## Proteome of A20 B-cell lymphoma tumors grown in syngeneic mice (rows 1–310 of 9937)

A20 is a B-cell lymphoma line from BALB/c mice. When implanted into immunocompetent BALB/c hosts, it grows as a tumor containing both lymphoma cells and host cells. Whole tumors were lysed and profiled by data-independent acquisition mass spectrometry, as one of several syngeneic models compared for responses to immune checkpoint blockade.

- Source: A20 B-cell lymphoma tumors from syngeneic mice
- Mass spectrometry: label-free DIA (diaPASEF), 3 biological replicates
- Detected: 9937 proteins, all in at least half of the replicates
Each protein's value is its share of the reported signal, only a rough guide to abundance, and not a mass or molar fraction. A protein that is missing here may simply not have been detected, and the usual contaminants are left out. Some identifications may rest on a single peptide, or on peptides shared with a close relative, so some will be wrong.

gene_name	name	abundance (%)
Acta2	Actin, aortic smooth muscle	1.5
H4c1	Histone H4	1.1
Rps27a	Ubiquitin-ribosomal protein eS31 fusion protein	0.96
Atp5f1b	ATP synthase F(1) complex catalytic subunit beta, mitochondrial	0.72
Hist1h2af	Histone H2A type 1-F	0.63
Actb	Actin, cytoplasmic 1	0.63
Mif	Macrophage migration inhibitory factor	0.58
Tubb4b	Tubulin beta-4B chain	0.57
Slc25a5	ADP/ATP translocase 2	0.52
Hsp90ab1	Heat shock protein HSP 90-beta	0.51
Hspa8	Heat shock cognate 71 kDa protein	0.51
Gapdh	Glyceraldehyde-3-phosphate dehydrogenase	0.49
Mdh2	Malate dehydrogenase, mitochondrial	0.45
Alb	Albumin	0.45
Atp5f1a	ATP synthase F(1) complex subunit alpha, mitochondrial	0.45
P10404	MLV-related proviral Env polyprotein	0.43
Hnrnpa2b1	Heterogeneous nuclear ribonucleoproteins A2/B1	0.42
Hbb-b1	Hemoglobin subunit beta-1	0.41
Pdia3	Protein disulfide-isomerase A3	0.4
Ppia	Peptidyl-prolyl cis-trans isomerase A	0.4
Tuba1b	Tubulin alpha-1B chain	0.39
Eef1a1	Elongation factor 1-alpha 1	0.38
Hba	Hemoglobin subunit alpha	0.37
H3c2	Histone H3.2	0.36
Rpl4	Large ribosomal subunit protein uL4	0.36
Septin1	Septin-1	0.34
Hnrnpk	Heterogeneous nuclear ribonucleoprotein K	0.32
Srsf1	Serine/arginine-rich splicing factor 1	0.3
Ddt	D-dopachrome decarboxylase	0.29
Ddx17	Probable ATP-dependent RNA helicase DDX17	0.29
Hnrnpu	Heterogeneous nuclear ribonucleoprotein U	0.28
Lcp1	Plastin-2	0.28
Slc25a3	Solute carrier family 25 member 3	0.28
Phb1	Prohibitin 1	0.28
Ncl	Nucleolin	0.27
Phb2	Prohibitin-2	0.26
Hsp90b1	Endoplasmin	0.26
Ran	GTP-binding nuclear protein Ran	0.25
Ldha	L-lactate dehydrogenase A chain	0.25
Hnrnph1	Heterogeneous nuclear ribonucleoprotein H	0.25
Hspa9	Stress-70 protein, mitochondrial	0.25
Hnrnpa3	Heterogeneous nuclear ribonucleoprotein A3	0.25
Hspe1	10 kDa heat shock protein, mitochondrial	0.25
Calr	Calreticulin	0.25
Hnrnpl	Heterogeneous nuclear ribonucleoprotein L	0.24
Pkm	Pyruvate kinase PKM	0.24
Vdac2	Non-selective voltage-gated ion channel VDAC2	0.24
Cfl1	Cofilin-1	0.24
Hnrnpc	Heterogeneous nuclear ribonucleoproteins C1/C2	0.23
Got2	Aspartate aminotransferase, mitochondrial	0.23
Pfn1	Profilin-1	0.23
Fbl	rRNA 2'-O-methyltransferase fibrillarin	0.23
Lmnb1	Lamin-B1	0.23
Tpm3	Tropomyosin alpha-3 chain	0.23
Aldoa	Fructose-bisphosphate aldolase A	0.23
Pcbp2	Poly(rC)-binding protein 2	0.23
Rbmxl1	RNA binding motif protein, X-linked-like-1	0.22
Rps9	Small ribosomal subunit protein uS4	0.22
Pgk1	Phosphoglycerate kinase 1	0.22
Eef2	Elongation factor 2	0.22
Rack1	Small ribosomal subunit protein RACK1	0.21
Phgdh	D-3-phosphoglycerate dehydrogenase	0.21
H2bc7	Histone H2B type 1-F/J/L	0.2
Rpl18	Large ribosomal subunit protein eL18	0.2
Ddx39b	Spliceosome RNA helicase Ddx39b	0.2
Rps25	Small ribosomal subunit protein eS25	0.2
Ptbp1	Polypyrimidine tract-binding protein 1	0.2
Hspd1	60 kDa heat shock protein, mitochondrial	0.19
Hspa5	Endoplasmic reticulum chaperone BiP	0.19
Txn	Thioredoxin	0.19
Rpl7	Large ribosomal subunit protein uL30	0.19
Rpl27a	Large ribosomal subunit protein uL15	0.19
Rps3	Small ribosomal subunit protein uS3	0.19
Vim	Vimentin	0.19
H2-D1	H-2 class I histocompatibility antigen, D-D alpha chain	0.18
Rps6	Small ribosomal subunit protein eS6	0.18
Cox4i1	Cytochrome c oxidase subunit 4 isoform 1, mitochondrial	0.18
Rplp0	Large ribosomal subunit protein uL10	0.18
Set	Protein SET	0.18
Hnrnpab	Heterogeneous nuclear ribonucleoprotein A/B	0.18
Eif4a1	Eukaryotic initiation factor 4A-I	0.17
Pdia6	Protein disulfide-isomerase A6	0.17
H2-Ab1	H-2 class II histocompatibility antigen, A beta chain	0.17
Srsf3	Serine/arginine-rich splicing factor 3	0.17
Pcbp1	Poly(rC)-binding protein 1	0.17
Gnb1	Guanine nucleotide-binding protein G(I)/G(S)/G(T) subunit beta-1	0.17
Rpsa	Small ribosomal subunit protein uS2	0.17
Pabpc1	Polyadenylate-binding protein 1	0.17
Rpl30	Large ribosomal subunit protein eL30	0.17
Cs	Citrate synthase, mitochondrial	0.16
Rps16	Small ribosomal subunit protein uS9	0.16
Rps5	Small ribosomal subunit protein uS7	0.16
Vcp	Transitional endoplasmic reticulum ATPase	0.16
Rpl11	Large ribosomal subunit protein uL5	0.16
Rpl31	Large ribosomal subunit protein eL31	0.16
Snu13	NHP2-like protein 1	0.15
Eftud2	116 kDa U5 small nuclear ribonucleoprotein component	0.15
Tf	Serotransferrin	0.15
Cct3	T-complex protein 1 subunit gamma	0.15
Rps8	Small ribosomal subunit protein eS8	0.15
Atp5f1d	ATP synthase F(1) complex subunit delta, mitochondrial	0.15
Rpl8	Large ribosomal subunit protein uL2	0.15
Ywhab	14-3-3 protein beta/alpha	0.15
Hsp90aa1	Heat shock protein HSP 90-alpha	0.15
Psme1	Proteasome activator complex subunit 1	0.15
Mtco2	Cytochrome c oxidase subunit 2	0.14
Ywhae	14-3-3 protein epsilon	0.14
Srsf7	Serine/arginine-rich splicing factor 7	0.14
Arhgdia	Rho GDP-dissociation inhibitor 1	0.14
Hnrnpm	Heterogeneous nuclear ribonucleoprotein M	0.14
Snrpg	Small nuclear ribonucleoprotein G	0.14
Tnfrsf11b	Tumor necrosis factor receptor superfamily member 11B	0.14
P01915	H-2 class II histocompatibility antigen, E-D beta chain	0.14
Rpl6	Large ribosomal subunit protein eL6	0.14
Pebp1	Phosphatidylethanolamine-binding protein 1	0.14
Nme2	Nucleoside diphosphate kinase B	0.14
Stip1	Stress-induced-phosphoprotein 1	0.14
Anp32b	Acidic leucine-rich nuclear phosphoprotein 32 family member B	0.14
Rps14	Small ribosomal subunit protein uS11	0.14
Mybbp1a	Myb-binding protein 1A	0.14
Canx	Calnexin	0.13
Rps13	Small ribosomal subunit protein uS15	0.13
Rpl10	Large ribosomal subunit protein uL16	0.13
Rpl19	Large ribosomal subunit protein eL19	0.13
Eno1	Alpha-enolase	0.13
Shmt2	Serine hydroxymethyltransferase, mitochondrial	0.13
Rps18	Small ribosomal subunit protein uS13	0.13
Rbbp4	Histone-binding protein RBBP4	0.13
C1qbp	Complement component 1 Q subcomponent-binding protein, mitochondrial	0.13
Rplp2	Large ribosomal subunit protein P2	0.13
Ddost	Dolichyl-diphosphooligosaccharide--protein glycosyltransferase 48 kDa subunit	0.13
Myl6b	Myosin light chain 6B	0.13
Gnai2	Guanine nucleotide-binding protein G(i) subunit alpha-2	0.13
Elavl1	ELAV-like protein 1	0.13
Rpl13	Large ribosomal subunit protein eL13	0.13
Ppib	Peptidyl-prolyl cis-trans isomerase B	0.13
Rps3a	Small ribosomal subunit protein eS1	0.13
Atp5pd	ATP synthase peripheral stalk subunit d, mitochondrial	0.13
Lbr	Delta(14)-sterol reductase LBR	0.13
Rps12	Small ribosomal subunit protein eS12	0.13
Rab7a	Ras-related protein Rab-7a	0.13
Rps4x	Small ribosomal subunit protein eS4	0.13
Tcp1	T-complex protein 1 subunit alpha	0.12
Tubb2a	Tubulin beta-2A chain	0.12
Ywhaz	14-3-3 protein zeta/delta	0.12
Rap1a	Ras-related protein Rap-1A	0.12
Cct8	T-complex protein 1 subunit theta	0.12
Atp5pb	ATP synthase peripheral stalk subunit b, mitochondrial	0.12
Npm1	Nucleophosmin	0.12
Slc25a4	ADP/ATP translocase 1	0.12
Pgam1	Phosphoglycerate mutase 1	0.12
Coro1a	Coronin-1A	0.12
Atp5me	ATP synthase F(0) complex subunit e, mitochondrial	0.12
Atp5po	ATP synthase peripheral stalk subunit OSCP, mitochondrial	0.12
Cox5a	Cytochrome c oxidase subunit 5A, mitochondrial	0.12
Ptprc	Receptor-type tyrosine-protein phosphatase C	0.11
Atp5f1c	ATP synthase F(1) complex subunit gamma, mitochondrial	0.11
Hnrnpdl	Heterogeneous nuclear ribonucleoprotein D-like	0.11
Vdac3	Non-selective voltage-gated ion channel VDAC3	0.11
Tapbp	Tapasin	0.11
Erp29	Endoplasmic reticulum resident protein 29	0.11
Arpc4	Actin-related protein 2/3 complex subunit 4	0.11
Etfb	Electron transfer flavoprotein subunit beta	0.11
Vdac1	Non-selective voltage-gated ion channel VDAC1	0.11
Rpl18a	Large ribosomal subunit protein eL20	0.11
Eif5a	Eukaryotic translation initiation factor 5A-1	0.11
Myl6	Myosin light polypeptide 6	0.11
Rpl28	Large ribosomal subunit protein eL28	0.11
Mthfd1l	Monofunctional C1-tetrahydrofolate synthase, mitochondrial	0.11
Uqcrc1	Cytochrome b-c1 complex subunit 1, mitochondrial	0.11
Atp5mg	ATP synthase F(0) complex subunit g, mitochondrial	0.11
Rpl13a	Large ribosomal subunit protein uL13	0.11
Ddx5	Probable ATP-dependent RNA helicase DDX5	0.11
Srsf4	Serine/arginine-rich splicing factor 4	0.11
Actr3	Actin-related protein 3	0.11
Gpi	Glucose-6-phosphate isomerase	0.11
Slc3a2	Amino acid transporter heavy chain SLC3A2	0.11
Pa2g4	Proliferation-associated protein 2G4	0.11
Cyc1	Cytochrome c1, heme protein, mitochondrial	0.11
Rcc2	Protein RCC2	0.11
Rpl22	Large ribosomal subunit protein eL22	0.11
Atp5mf	ATP synthase F(0) complex subunit f, mitochondrial	0.11
Snrpb	Small nuclear ribonucleoprotein-associated protein B	0.1
Anp32a	Acidic leucine-rich nuclear phosphoprotein 32 family member A	0.1
Rpl7a	Large ribosomal subunit protein eL8	0.1
Anxa5	Annexin A5	0.1
Rpn1	Dolichyl-diphosphooligosaccharide--protein glycosyltransferase subunit 1	0.1
Ddx21	Nucleolar RNA helicase 2	0.1
Iap	IgE-binding protein	0.1
Atp2a1	Sarcoplasmic/endoplasmic reticulum calcium ATPase 1	0.1
Hadhb	Trifunctional enzyme subunit beta, mitochondrial	0.1
Cct7	T-complex protein 1 subunit eta	0.1
U2af2	Splicing factor U2AF 65 kDa subunit	0.1
Myh9	Myosin-9	0.1
Hnrnpa1	Heterogeneous nuclear ribonucleoprotein A1	0.1
Hnrnpd	Heterogeneous nuclear ribonucleoprotein D0	0.099
Sf3b3	Splicing factor 3B subunit 3	0.099
Rdx	Radixin	0.098
Hspa1b	Heat shock 70 kDa protein 1B	0.098
Tardbp	TAR DNA-binding protein 43	0.098
Rpl15	Large ribosomal subunit protein eL15	0.098
Arf1	ADP-ribosylation factor 1	0.098
Nme1	Nucleoside diphosphate kinase A	0.098
Rps19	Small ribosomal subunit protein eS19	0.097
Rpl23	Large ribosomal subunit protein uL14	0.097
Rpl14	Large ribosomal subunit protein eL14	0.097
Ybx1	Y-box-binding protein 1	0.097
Aldh2	Aldehyde dehydrogenase, mitochondrial	0.097
Mdh1	Malate dehydrogenase, cytoplasmic	0.097
Rps21	Small ribosomal subunit protein eS21	0.097
Rtn4	Reticulon-4	0.096
H2-Aa	H-2 class II histocompatibility antigen, A-D alpha chain	0.096
Nop56	Nucleolar protein 56	0.095
Dhx9	ATP-dependent RNA helicase A	0.094
Cct4	T-complex protein 1 subunit delta	0.094
Snrpd3	Small nuclear ribonucleoprotein Sm D3	0.094
Lmnb2	Lamin-B2	0.094
Rpl5	Large ribosomal subunit protein uL18	0.093
Nup85	Nuclear pore complex protein Nup85	0.093
Myh11	Myosin-11	0.093
Rps2	Small ribosomal subunit protein uS5	0.092
Rpl17	Large ribosomal subunit protein uL22	0.092
Rpn2	Dolichyl-diphosphooligosaccharide--protein glycosyltransferase subunit 2	0.092
Vars1	Valine--tRNA ligase	0.092
Atp1a1	Sodium/potassium-transporting ATPase subunit alpha-1	0.091
Rpl23a	Large ribosomal subunit protein uL23	0.091
Snrpd2	Small nuclear ribonucleoprotein Sm D2	0.09
Uqcrc2	Cytochrome b-c1 complex subunit 2, mitochondrial	0.09
Hspa4	Heat shock 70 kDa protein 4	0.09
Kif5b	Kinesin-1 heavy chain	0.09
Dad1	Dolichyl-diphosphooligosaccharide--protein glycosyltransferase subunit DAD1	0.09
Ak2	Adenylate kinase 2, mitochondrial	0.089
Atp1a2	Sodium/potassium-transporting ATPase subunit alpha-2	0.089
Idh3a	Isocitrate dehydrogenase [NAD] subunit alpha, mitochondrial	0.089
Rpl27	Large ribosomal subunit protein eL27	0.089
Nono	Non-POU domain-containing octamer-binding protein	0.088
Rpl12	Large ribosomal subunit protein uL11	0.087
Nap1l1	Nucleosome assembly protein 1-like 1	0.087
Tkt	Transketolase	0.087
Eef1d	Elongation factor 1-delta	0.087
Cct6a	T-complex protein 1 subunit zeta	0.087
Pcna	Proliferating cell nuclear antigen	0.086
Tpi1	Triosephosphate isomerase	0.086
Srsf6	Serine/arginine-rich splicing factor 6	0.086
Ywhaq	14-3-3 protein theta	0.085
Tubb5	Tubulin beta-5 chain	0.084
Cltc	Clathrin heavy chain 1	0.084
Cox5b	Cytochrome c oxidase subunit 5B, mitochondrial	0.084
Myl12b	Myosin regulatory light chain 12B	0.083
Psma7	Proteasome subunit alpha type-7	0.083
Eef1g	Elongation factor 1-gamma	0.083
Nop58	Nucleolar protein 58	0.082
Tufm	Elongation factor Tu, mitochondrial	0.082
Rps7	Small ribosomal subunit protein eS7	0.082
Gdi2	Rab GDP dissociation inhibitor beta	0.082
Ube2v1	Ubiquitin-conjugating enzyme E2 variant 1	0.081
Lrrc59	Leucine-rich repeat-containing protein 59	0.081
Cox7a2	Cytochrome c oxidase subunit 7A2, mitochondrial	0.081
Oat	Ornithine aminotransferase, mitochondrial	0.081
Nudc	Nuclear migration protein nudC	0.081
Prdx1	Peroxiredoxin-1	0.08
Prdx5	Peroxiredoxin-5, mitochondrial	0.079
Alyref	THO complex subunit 4	0.079
Rps15a	Small ribosomal subunit protein uS8	0.078
Rbm8a	RNA-binding protein 8A	0.078
Syncrip	Heterogeneous nuclear ribonucleoprotein Q	0.078
Rpl3	Large ribosomal subunit protein uL3	0.077
Rpl36	Large ribosomal subunit protein eL36	0.077
Naca	Nascent polypeptide-associated complex subunit alpha, muscle-specific form	0.076
Fh	Fumarate hydratase, mitochondrial	0.076
Rps10	Small ribosomal subunit protein eS10	0.075
Rps23	Small ribosomal subunit protein uS12	0.075
Uqcrfs1	Cytochrome b-c1 complex subunit Rieske, mitochondrial	0.075
Cep112	Centrosomal protein of 112 kDa	0.075
Hnrnpa0	Heterogeneous nuclear ribonucleoprotein A0	0.074
Tagln2	Transgelin-2	0.074
Acadl	Long-chain specific acyl-CoA dehydrogenase, mitochondrial	0.073
Etfa	Electron transfer flavoprotein subunit alpha, mitochondrial	0.073
Rpl34	Large ribosomal subunit protein eL34	0.073
Pdha1	Pyruvate dehydrogenase E1 component subunit alpha, somatic form, mitochondrial	0.073
Hm13	Signal peptide peptidase	0.073
Rac1	Ras-related C3 botulinum toxin substrate 1	0.072
Trrap	Transformation/transcription domain-associated protein	0.071
Snrnp70	U1 small nuclear ribonucleoprotein 70 kDa	0.071
Ube2n	Ubiquitin-conjugating enzyme E2 N	0.07
Top1	DNA topoisomerase 1	0.07
Actr2	Actin-related protein 2	0.07
Rps27	Small ribosomal subunit protein eS27	0.07
Actn4	Alpha-actinin-4	0.07
Ganab	Neutral alpha-glucosidase AB	0.069
Syngr2	Synaptogyrin-2	0.068
Ptges3	Prostaglandin E synthase 3	0.068
Erh	Enhancer of rudimentary homolog	0.068
Lonp1	Lon protease homolog, mitochondrial	0.068
Cep104	Centrosomal protein of 104 kDa	0.068
Sod1	Superoxide dismutase [Cu-Zn]	0.067
Prdx3	Thioredoxin-dependent peroxide reductase, mitochondrial	0.067
Rpl26	Large ribosomal subunit protein uL24	0.067
P4hb	Protein disulfide-isomerase	0.067
Ppp1cc	Serine/threonine-protein phosphatase PP1-gamma catalytic subunit	0.067
Sf3b1	Splicing factor 3B subunit 1	0.066
Rps28	Small ribosomal subunit protein eS28	0.066
Ms4a1	B-lymphocyte antigen CD20	0.066
Hnrnpf	Heterogeneous nuclear ribonucleoprotein F	0.066
Tmed10	Transmembrane emp24 domain-containing protein 10	0.066
Hint1	Adenosine 5'-monophosphoramidase HINT1	0.066
Hadha	Trifunctional enzyme subunit alpha, mitochondrial	0.065
Kpnb1	Importin subunit beta-1	0.064
Stt3a	Dolichyl-diphosphooligosaccharide--protein glycosyltransferase subunit STT3A	0.064
Srsf2	Serine/arginine-rich splicing factor 2	0.064

Many heterogeneous nuclear ribonucleoproteins, splicing factors and nucleolin rank high, as expected for rapidly dividing lymphoid cells, and the leukocyte actin-bundling protein plastin-2 is prominent. An envelope polyprotein of a murine leukaemia-related provirus is among the most abundant entries, reflecting endogenous retroviral expression. Haemoglobin and albumin show that the tumor holds blood.